# NHLRC3 Uncharacterized protein in Gallus gallus

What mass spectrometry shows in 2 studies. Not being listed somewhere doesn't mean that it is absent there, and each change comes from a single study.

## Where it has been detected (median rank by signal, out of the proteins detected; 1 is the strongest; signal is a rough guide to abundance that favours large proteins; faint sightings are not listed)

• chondrogenic micromass culture; no. 3700 of 5900 (1 study)

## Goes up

• day 15 vs day 1 of chondrogenic culture — chondrogenic micromass cultures from chicken embryonic limb bud chondroprogenitor cells — 6.5-fold (n=3)
• day 6 vs day 1 of chondrogenic culture — chondrogenic micromass cultures from chicken embryonic limb bud chondroprogenitor cells — 4.1-fold (n=3)

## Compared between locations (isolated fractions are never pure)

• migrasomes (collagen) vs cell body — Gallus gallus embryo cells — 2.5-fold higher (n=3)
• migrasomes (trypsin) vs cell body — Gallus gallus embryo cells — 2.4-fold higher (n=2)